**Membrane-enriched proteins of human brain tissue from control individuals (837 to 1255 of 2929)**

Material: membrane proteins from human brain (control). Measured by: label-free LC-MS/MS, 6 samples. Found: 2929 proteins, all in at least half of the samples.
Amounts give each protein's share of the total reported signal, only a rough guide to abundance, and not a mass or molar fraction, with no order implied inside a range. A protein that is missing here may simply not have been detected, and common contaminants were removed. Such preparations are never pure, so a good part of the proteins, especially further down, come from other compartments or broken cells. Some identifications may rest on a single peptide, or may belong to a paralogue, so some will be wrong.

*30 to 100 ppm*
* Alpha-2-macroglobulin (A2M)
* Abl interactor 2 (ABI2)
* 3-ketoacyl-CoA thiolase, peroxisomal (ACAA1)
* Medium-chain specific acyl-CoA dehydrogenase, mitochondrial (ACADM)
* Short/branched chain specific acyl-CoA dehydrogenase, mitochondrial (ACADSB)
* Acetyl-CoA acetyltransferase, cytosolic (ACAT2)
* Acyl-coenzyme A thioesterase 1 (ACOT1)
* Acyl-coenzyme A thioesterase 9, mitochondrial (ACOT9)
* Actin, aortic smooth muscle (ACTA2)
* Beta-centractin (ACTR1B)
* Actin-related protein 3B (ACTR3B)
* Acylphosphatase-2 (ACYP2)
* Disintegrin and metalloproteinase domain-containing protein 23 (ADAM23)
* Arf-GAP with dual PH domain-containing protein 1 (ADAP1)
* Alcohol dehydrogenase class-3 (ADH5)
* Arf-GAP with GTPase, ANK repeat and PH domain-containing protein 3 (AGAP3)
* Glycogen debranching enzyme (AGL)
* Protein AHNAK2 (AHNAK2)
* Adenylate kinase 2, mitochondrial (AK2)
* Adenylate kinase 4, mitochondrial (AK4)
* Aldo-keto reductase family 1 member A1 (AKR1A1)
* Aflatoxin B1 aldehyde reductase member 2 (AKR7A2)
* Delta-aminolevulinic acid dehydratase (ALAD)
* Aldehyde dehydrogenase 1A1 (ALDH1A1)
* Ankyrin-3 (ANK3)
* Annexin A1 (ANXA1)
* AP-1 complex subunit gamma-1 (AP1G1)
* AP-1 complex subunit mu-1 (AP1M1)
* AP-3 complex subunit delta-1 (AP3D1)
* Acylamino-acid-releasing enzyme (APEH)
* Amyloid beta precursor like protein 1 (APLP1)
* Amyloid-beta precursor protein (APP)
* DCC-interacting protein 13-alpha (APPL1)
* Arf-GAP with Rho-GAP domain, ANK repeat and PH domain-containing protein 3 (ARAP3)
* ADP-ribosylation factor 4 (ARF4)
* ADP-ribosylation factor GTPase-activating protein 1 (ARFGAP1)
* ADP-ribosylation factor-like protein 3 (ARL3)
* ADP-ribosylation factor-like protein 8B (ARL8B)
* Actin-related protein 2/3 complex subunit 5-like protein (ARPC5L)
* Isoaspartyl peptidase/L-asparaginase (ASRGL1)
* Bifunctional purine biosynthesis protein ATIC (ATIC)
* V-type proton ATPase subunit F (ATP6V1F)
* Probable phospholipid-transporting ATPase IIA (ATP9A)
* Ataxin-10 (ATXN10)
* Methylglutaconyl-CoA hydratase, mitochondrial (AUH)
* BAR/IMD domain-containing adapter protein 2 (BAIAP2)
* B-cell receptor-associated protein 29 (BCAP29)
* Bcl-2-like protein 13 (BCL2L13)
* Mitochondrial chaperone BCS1 (BCS1L)
* Biliverdin reductase A (BLVRA)
* Flavin reductase (NADPH) (BLVRB)
* Bone morphogenetic protein receptor type-2 (BMPR2)
* Seipin (BSCL2)
* Carbonic anhydrase 4 (CA4)
* Calcium-binding protein 39 (CAB39)
* Voltage-dependent calcium channel subunit alpha-2/delta-2 (CACNA2D2)
* Voltage-dependent calcium channel subunit alpha-2/delta-3 (CACNA2D3)
* Calretinin (CALB2)
* Calumenin (CALU)
* Macrophage-capping protein (CAPG)
* Calpain small subunit 1 (CAPNS1)
* Peripheral plasma membrane protein CASK (CASK)
* Catalase (CAT)
* T-complex protein 1 subunit zeta-2 (CCT6B)
* Phosphatidate cytidylyltransferase 2 (CDS2)
* CLIP-associating protein 2 (CLASP2)
* Chloride intracellular channel protein 4 (CLIC4)
* CAP-Gly domain-containing linker protein 2 (CLIP2)
* Putative lipid scramblase CLPTM1 (CLPTM1)
* UMP-CMP kinase (CMPK1)
* Ciliary neurotrophic factor receptor subunit alpha (CNTFR)
* Contactin-2 (CNTN2)
* Contactin-3 (CNTN3)
* Catechol O-methyltransferase (COMT)
* COP9 signalosome complex subunit 2 (COPS2)
* COP9 signalosome complex subunit 3 (COPS3)
* COP9 signalosome complex subunit 5 (COPS5)
* COP9 signalosome complex subunit 6 (COPS6)
* Ubiquinone biosynthesis protein COQ9, mitochondrial (COQ9)
* Coronin-1C (CORO1C)
* Coactosin-like protein (COTL1)
* Complexin-2 (CPLX2)
* Copine-6 (CPNE6)
* Carnitine O-palmitoyltransferase 2, mitochondrial (CPT2)
* Lambda-crystallin homolog (CRYL1)
* Exportin-2 (CSE1L)
* Cystatin-C (CST3)
* Catenin delta-2 (CTNND2)
* Src substrate cortactin (CTTN)
* Cullin-3 (CUL3)
* NADH-cytochrome b5 reductase 1 (CYB5R1)
* Cytoplasmic FMR1-interacting protein 1 (CYFIP1)
* CYFIP-related Rac1 interactor A (CYRIA)
* Aspartate--tRNA ligase, cytoplasmic (DARS1)
* Acyl-CoA-binding protein (DBI)
* Drebrin-like protein (DBNL)
* Dynactin subunit 3 (DCTN3)
* L-xylulose reductase (DCXR)
* Putative hydrolase DDAH2 (DDAH2)
* D-dopachrome decarboxylase (DDT)
* Diablo IAP-binding mitochondrial protein (DIABLO)
* Disks large homolog 1 (DLG1)
* Dematin (DMTN)
* DnaJ homolog subfamily A member 1 (DNAJA1)
* Dual specificity protein phosphatase 3 (DUSP3)
* Cytoplasmic dynein 1 intermediate chain 1 (DYNC1I1)
* Cytoplasmic dynein 1 light intermediate chain 1 (DYNC1LI1)
* Cytoplasmic dynein 1 light intermediate chain 2 (DYNC1LI2)
* Enoyl-CoA delta isomerase 1, mitochondrial (ECI1)
* Early endosome antigen 1 (EEA1)
* Elongation factor 1-delta (EEF1D)
* Eukaryotic translation initiation factor 3 subunit C (EIF3C)
* Eukaryotic translation initiation factor 4H (EIF4H)
* Eukaryotic translation initiation factor 5A-1 (EIF5A)
* Elongin-B (ELOB)
* Endonuclease domain-containing 1 protein (ENDOD1)
* Enolase-phosphatase E1 (ENOPH1)
* Glycerophosphocholine cholinephosphodiesterase ENPP6 (ENPP6)
* Band 4.1-like protein 2 (EPB41L2)
* Mammalian ependymin-related protein 1 (EPDR1)
* Ephrin type-A receptor 4 (EPHA4)
* Epidermal growth factor receptor substrate 15-like 1 (EPS15L1)
* Ermin (ERMN)
* ERO1-like protein alpha (ERO1A)
* Extended synaptotagmin-1 (ESYT1)
* Exocyst complex component 8 (EXOC8)
* Tissue factor (F3)
* Oxaloacetate tautomerase FAHD1, mitochondrial (FAHD1)
* Oxaloacetate tautomerase FAHD2A, mitochondrial (FAHD2A)
* Protein FAM136A (FAM136A)
* Protein FAM177A1 (FAM177A1)
* Farnesyl pyrophosphate synthase (FDPS)
* Ferrochelatase, mitochondrial (FECH)
* Four and a half LIM domains protein 1 (FHL1)
* Peptidyl-prolyl cis-trans isomerase FKBP2 (FKBP2)
* Fructosamine-3-kinase (FN3K)
* Tyrosine-protein kinase Fyn (FYN)
* Glucose-6-phosphate 1-dehydrogenase (G6PD)
* Gamma-aminobutyric acid type B receptor subunit 1 (GABBR1)
* Gamma-aminobutyric acid type B receptor subunit 2 (GABBR2)
* Glutamate decarboxylase 2 (GAD2)
* Ganglioside-induced differentiation-associated protein 1-like 1 (GDAP1L1)
* Glyoxalase domain-containing protein 4 (GLOD4)
* Glycolipid transfer protein (GLTP)
* Guanine nucleotide-binding protein subunit alpha-11 (GNA11)
* Guanine nucleotide-binding protein G(i) subunit alpha-3 (GNAI3)
* Guanine nucleotide-binding protein-like 1 (GNL1)
* Glypican-1 (GPC1)
* Glycerol-3-phosphate dehydrogenase 1-like protein (GPD1L)
* G protein-regulated inducer of neurite outgrowth 1 (GPRIN1)
* COP9 signalosome complex subunit 1 (GPS1)
* Glutathione peroxidase 1 (GPX1)
* Metabotropic glutamate receptor 2 (GRM2)
* GrpE protein homolog 1, mitochondrial (GRPEL1)
* Glutathione synthetase (GSS)
* Glutathione S-transferase Mu 1 (GSTM1)
* Histone H2B type 2-E (H2BC21)
* Hyaluronan and proteoglycan link protein 2 (HAPLN2)
* Hemoglobin subunit gamma-1 (HBG1)
* Hepatoma-derived growth factor-related protein 3 (HDGFL3)
* Haloacid dehalogenase-like hydrolase domain-containing protein 3 (HDHD3)
* Hepatocyte growth factor-regulated tyrosine kinase substrate (HGS)
* 3-hydroxyisobutyryl-CoA hydrolase, mitochondrial (HIBCH)
* Adenosine 5'-monophosphoramidase HINT2 (HINT2)
* HLA class I histocompatibility antigen, A alpha chain (HLA-A)
* High mobility group protein B1 (HMGB1)
* Heterogeneous nuclear ribonucleoprotein A1 (HNRNPA1)
* Heterogeneous nuclear ribonucleoprotein D0 (HNRNPD)
* Heterogeneous nuclear ribonucleoprotein R (HNRNPR)
* Homer protein homolog 1 (HOMER1)
* Haptoglobin (HP)
* Neuron-specific calcium-binding protein hippocalcin (HPCA)
* Very-long-chain 3-oxoacyl-CoA reductase (HSD17B12)
* Peroxisomal multifunctional enzyme type 2 (HSD17B4)
* Inactive hydroxysteroid dehydrogenase-like protein 1 (HSDL1)
* Hydroxysteroid dehydrogenase-like protein 2 (HSDL2)
* Heat shock 70 kDa protein 4L (HSPA4L)
* Isocitrate dehydrogenase [NADP] cytoplasmic (IDH1)
* Immunoglobulin heavy constant alpha 1 (IGHA1)
* Immunoglobulin kappa constant (IGKC)
* Inositol monophosphatase 1 (IMPA1)
* Inositol polyphosphate-5-phosphatase A (INPP5A)
* Importin-7 (IPO7)
* IQ motif and SEC7 domain-containing protein 2 (IQSEC2)
* Iron-sulfur cluster assembly enzyme ISCU (ISCU)
* IST1 homolog (IST1)
* T-cell immunomodulatory protein (ITFG1)
* Isovaleryl-CoA dehydrogenase, mitochondrial (IVD)
* Junctional adhesion molecule C (JAM3)
* Potassium voltage-gated channel subfamily A member 2 (KCNA2)
* BTB/POZ domain-containing protein KCTD12 (KCTD12)
* Uncharacterized protein KIAA0930 (KIAA0930)
* Kinesin-like protein KIF21A (KIF21A)
* Kinesin light chain 1 (KLC1)
* Kinectin (KTN1)
* Kynurenine--oxoglutarate transaminase 3 (KYAT3)
* Cytosol aminopeptidase (LAP3)
* Protein lin-7 homolog A (LIN7A)
* Protein lin-7 homolog B (LIN7B)
* Leucine-rich repeat and immunoglobulin-like domain-containing nogo receptor-interacting protein 1 (LINGO1)
* Leucine-rich repeat-containing protein 47 (LRRC47)
* Leucine-rich repeat-containing protein 57 (LRRC57)
* Leukotriene A-4 hydrolase (LTA4H)
* LYR motif-containing protein 4 (LYRM4)
* MAP kinase-activating death domain protein (MADD)
* Microtubule-associated protein 1 light chain 3 beta (MAP1LC3B)
* Mitogen-activated protein kinase 10 (MAPK10)
* S-adenosylmethionine synthase isoform type-2 (MAT2A)
* Methylcrotonoyl-CoA carboxylase beta chain, mitochondrial (MCCC2)
* Calcium uniporter protein, mitochondrial (MCU)
* NADP-dependent malic enzyme (ME1)
* Enoyl-[acyl-carrier-protein] reductase, mitochondrial (MECR)
* Glutathione S-transferase 3, mitochondrial (MGST3)
* Mitochondrial pyruvate carrier 2 (MPC2)
* Mannose-6-phosphate isomerase (MPI)
* Ras-related protein M-Ras (MRAS)
* Cytochrome c oxidase subunit 1 (MT-CO1)
* NADH-ubiquinone oxidoreductase chain 1 (MT-ND1)
* NADH-ubiquinone oxidoreductase chain 4 (MT-ND4)
* NADH-ubiquinone oxidoreductase chain 5 (MT-ND5)
* Mitochondrial carrier homolog 1 (MTCH1)
* Microtubule cross-linking factor 3 (MTCL3)
* C-1-tetrahydrofolate synthase, cytoplasmic (MTHFD1)
* Major vault protein (MVP)
* Myeloid-associated differentiation marker (MYADM)
* Myeloid-derived growth factor (MYDGF)
* Myosin regulatory light chain 12B (MYL12B)
* Nucleosome assembly protein 1-like 4 (NAP1L4)
* ATP-dependent (S)-NAD(P)H-hydrate dehydratase (NAXD)
* NAD(P)H-hydrate epimerase (NAXE)
* Neurobeachin (NBEA)
* Nucleolin (NCL)
* NADH dehydrogenase [ubiquinone] 1 alpha subcomplex subunit 3 (NDUFA3)
* NADH dehydrogenase [ubiquinone] 1 alpha subcomplex assembly factor 4 (NDUFAF4)
* NADH dehydrogenase [ubiquinone] 1 beta subcomplex subunit 11, mitochondrial (NDUFB11)
* NADH dehydrogenase [ubiquinone] 1 beta subcomplex subunit 8, mitochondrial (NDUFB8)
* N-terminal EF-hand calcium-binding protein 2 (NECAB2)
* Adaptin ear-binding coat-associated protein 1 (NECAP1)
* Deaminated glutathione amidase (NIT1)
* Omega-amidase NIT2 (NIT2)
* Ornithine aminotransferase, mitochondrial (OAT)
* OCIA domain-containing protein 1 (OCIAD1)
* Obg-like ATPase 1 (OLA1)
* Oxysterol-binding protein 1 (OSBP)
* Proliferation-associated protein 2G4 (PA2G4)
* Polyadenylate-binding protein 1 (PABPC1)
* Phosphofurin acidic cluster sorting protein 1 (PACS1)
* Protein kinase C and casein kinase substrate in neurons protein 2 (PACSIN2)
* Platelet-activating factor acetylhydrolase IB subunit alpha1 (PAFAH1B3)
* Bifunctional phosphoribosylaminoimidazole carboxylase/phosphoribosylaminoimidazole succinocarboxamide synthetase (PAICS)
* Pyruvate carboxylase, mitochondrial (PC)
* Poly(rC)-binding protein 1 (PCBP1)
* Protein piccolo (PCLO)
* ProSAAS (PCSK1N)
* Prenylcysteine oxidase 1-like (PCYOX1L)
* Programmed cell death protein 6 (PDCD6)
* [Pyruvate dehydrogenase (acetyl-transferring)] kinase isozyme 2, mitochondrial (PDK2)
* [Pyruvate dehydrogenase (acetyl-transferring)] kinase isozyme 3, mitochondrial (PDK3)
* Membrane-associated progesterone receptor component 2 (PGRMC2)
* Phytanoyl-CoA hydroxylase-interacting protein (PHYHIP)
* Phosphatidylinositol 5-phosphate 4-kinase type-2 beta (PIP4K2B)
* Phosphatidylinositol 4-phosphate 5-kinase type-1 gamma (PIP5K1C)
* PITH domain-containing protein 1 (PITHD1)
* Phosphatidylinositol transfer protein alpha isoform (PITPNA)
* Inactive phospholipase C-like protein 1 (PLCL1)
* Plasmolipin (PLLP)
* Phospholipid phosphatase 3 (PLPP3)
* Plastin-3 (PLS3)
* Plexin-A2 (PLXNA2)
* Myelin P2 protein (PMP2)
* Mitochondrial-processing peptidase subunit alpha (PMPCA)
* Mitochondrial-processing peptidase subunit beta (PMPCB)
* Serum paraoxonase/arylesterase 2 (PON2)
* NADPH--cytochrome P450 reductase (POR)
* Inorganic pyrophosphatase (PPA1)
* Peptidyl-prolyl cis-trans isomerase F, mitochondrial (PPIF)
* Protein phosphatase 1H (PPM1H)
* Serine/threonine-protein phosphatase PP1-gamma catalytic subunit (PPP1CC)
* Serine/threonine-protein phosphatase 2A 55 kDa regulatory subunit B alpha isoform (PPP2R2A)
* Serine/threonine-protein phosphatase 2A 56 kDa regulatory subunit epsilon isoform (PPP2R5E)
* Serine/threonine-protein phosphatase 2B catalytic subunit beta isoform (PPP3CB)
* Serine/threonine-protein phosphatase 5 (PPP5C)
* Peroxiredoxin-4 (PRDX4)
* Prolyl endopeptidase (PREP)
* cAMP-dependent protein kinase catalytic subunit beta (PRKACB)
* Protein kinase C gamma type (PRKCG)
* Ribose-phosphate pyrophosphokinase 1 (PRPS1)
* Proline-rich transmembrane protein 3 (PRRT3)
* Proteasome subunit alpha type-1 (PSMA1)
* Proteasome subunit alpha type-2 (PSMA2)
* Proteasome subunit alpha type-3 (PSMA3)
* Proteasome subunit alpha type-4 (PSMA4)
* Proteasome subunit alpha type-5 (PSMA5)
* Proteasome subunit alpha type-6 (PSMA6)
* Proteasome subunit beta type-1 (PSMB1)
* Proteasome subunit beta type-2 (PSMB2)
* Proteasome subunit beta type-4 (PSMB4)
* Proteasome subunit beta type-6 (PSMB6)
* 26S proteasome regulatory subunit 7 (PSMC2)
* 26S proteasome regulatory subunit 6A (PSMC3)
* 26S proteasome regulatory subunit 8 (PSMC5)
* 26S proteasome non-ATPase regulatory subunit 1 (PSMD1)
* 26S proteasome non-ATPase regulatory subunit 11 (PSMD11)
* 26S proteasome non-ATPase regulatory subunit 2 (PSMD2)
* 26S proteasome non-ATPase regulatory subunit 3 (PSMD3)
* 26S proteasome non-ATPase regulatory subunit 6 (PSMD6)
* Proteasome activator complex subunit 1 (PSME1)
* Prostaglandin reductase 1 (PTGR1)
* Receptor-type tyrosine-protein phosphatase alpha (PTPRA)
* Receptor-type tyrosine-protein phosphatase S (PTPRS)
* Ras-related protein Rab-2B (RAB2B)
* Ras-related protein Rab-4A (RAB4A)
* Ras-related protein Rab-8A (RAB8A)
* Ras-related protein Rab-8B (RAB8B)
* UV excision repair protein RAD23 homolog B (RAD23B)
* Rap1 GTPase-activating protein 2 (RAP1GAP2)
* RasGAP-activating-like protein 1 (RASAL1)
* Reticulocalbin-1 (RCN1)
* Reticulocalbin-2 (RCN2)
* GTP-binding protein Rheb (RHEB)
* Rho-related GTP-binding protein RhoG (RHOG)
* Regulating synaptic membrane exocytosis protein 1 (RIMS1)
* Ribonuclease inhibitor (RNH1)
* Rho-associated protein kinase 2 (ROCK2)
* Protein rogdi homolog (ROGDI)
* Large ribosomal subunit protein uL30 (RPL7)
* Large ribosomal subunit protein uL10 (RPLP0)
* Dolichyl-diphosphooligosaccharide--protein glycosyltransferase subunit 1 (RPN1)
* Small ribosomal subunit protein uS15 (RPS13)
* Small ribosomal subunit protein uS8 (RPS15A)
* Small ribosomal subunit protein uS9 (RPS16)
* Small ribosomal subunit protein uS13 (RPS18)
* Small ribosomal subunit protein uS5 (RPS2)
* Small ribosomal subunit protein uS3 (RPS3)
* Small ribosomal subunit protein eS1 (RPS3A)
* Small ribosomal subunit protein eS7 (RPS7)
* Small ribosomal subunit protein uS2 (RPSA)
* Ras-related protein R-Ras (RRAS)
* RNA-splicing ligase RtcB homolog (RTCB)
* RUS family member 1 (RUSF1)
* Ryanodine receptor 2 (RYR2)
* Protein S100-A1 (S100A1)
* Phosphatidylinositol-3-phosphatase SAC1 (SACM1L)
* Serine--tRNA ligase, cytoplasmic (SARS1)
* Serine--tRNA ligase, mitochondrial (SARS2)
* Protein SCAI (SCAI)
* Secretory carrier-associated membrane protein 3 (SCAMP3)
* Sodium channel regulatory subunit beta-2 (SCN2B)
* Sodium channel regulatory subunit beta-3 (SCN3B)
* Sterol carrier protein 2 (SCP2)
* Succinate dehydrogenase cytochrome b560 subunit, mitochondrial (SDHC)
* Epimerase family protein SDR39U1 (SDR39U1)
* Vesicle-trafficking protein SEC22b (SEC22B)
* Alpha-1-antitrypsin (SERPINA1)
* Small glutamine-rich tetratricopeptide repeat-containing protein beta (SGTB)
* Adapter SH3BGRL (SH3BGRL)
* SH3 domain-binding glutamic acid-rich-like protein 2 (SH3BGRL2)
* Endophilin-A2 (SH3GL1)
* Mitochondrial adenyl nucleotide antiporter SLC25A25 (SLC25A25)
* Choline transporter-like protein 1 (SLC44A1)
* Band 3 anion transport protein (SLC4A1)
* Sodium- and chloride-dependent GABA transporter 3 (SLC6A11)
* Sodium-dependent proline transporter (SLC6A7)
* Sodium/hydrogen exchanger 6 (SLC9A6)
* SRA stem-loop-interacting RNA-binding protein, mitochondrial (SLIRP)
* Sorting nexin-1 (SNX1)
* Sorting nexin-2 (SNX2)
* Sorting nexin-3 (SNX3)
* Sorting nexin-4 (SNX4)
* Sorting nexin-6 (SNX6)
* Sortilin (SORT1)
* Stomatin-like protein 2, mitochondrial (STOML2)
* Serine-threonine kinase receptor-associated protein (STRAP)
* Syntaxin-binding protein 5-like (STXBP5L)
* Small ubiquitin-related modifier 2 (SUMO2)
* Small VCP/p97-interacting protein (SVIP)
* Synaptic vesicle 2-related protein (SVOP)
* Synapsin-3 (SYN3)
* Synaptoporin (SYNPR)
* Synaptotagmin-5 (SYT5)
* Synaptotagmin-7 (SYT7)
* TBC1 domain family member 24 (TBC1D24)
* Protein TFG (TFG)
* Transferrin receptor protein 1 (TFRC)
* Talin-1 (TLN1)
* Transmembrane protein 163 (TMEM163)
* Transmembrane protein 205 (TMEM205)
* Thiol S-methyltransferase TMT1A (TMT1A)
* Protein disulfide-isomerase TMX3 (TMX3)
* Thioredoxin-related transmembrane protein 4 (TMX4)
* Tumor protein D54 (TPD52L2)
* Tropomyosin alpha-1 chain (TPM1)
* Tripeptidyl-peptidase 2 (TPP2)
* Translin (TSN)
* Tetratricopeptide repeat protein 1 (TTC1)
* Twinfilin-2 (TWF2)
* Thioredoxin-like protein 1 (TXNL1)
* Ubiquitin-conjugating enzyme E2 L3 (UBE2L3)
* (E3-independent) E2 ubiquitin-conjugating enzyme (UBE2O)
* Ubiquilin-2 (UBQLN2)
* E3 ubiquitin-protein ligase UBR4 (UBR4)
* General vesicular transport factor p115 (USO1)
* Vesicle-associated membrane protein 1 (VAMP1)
* Valine--tRNA ligase (VARS1)
* Prefoldin subunit 3 (VBP1)
* Vinculin (VCL)
* Neurosecretory protein VGF (VGF)
* Intermembrane lipid transfer protein VPS13C (VPS13C)
* Vacuolar protein sorting-associated protein 26A (VPS26A)
* Vacuolar protein sorting-associated protein 26B (VPS26B)
* Vacuolar protein sorting-associated protein 29 (VPS29)
* Tryptophan--tRNA ligase, cytoplasmic (WARS1)
* Actin-binding protein WASF1 (WASF1)
* WW domain-binding protein 2 (WBP2)
* WD repeat and FYVE domain-containing protein 1 (WDFY1)
* WD repeat-containing protein 44 (WDR44)
* WD repeat-containing protein 7 (WDR7)
* Wolframin (WFS1)
* Tyrosine--tRNA ligase, cytoplasmic (YARS1)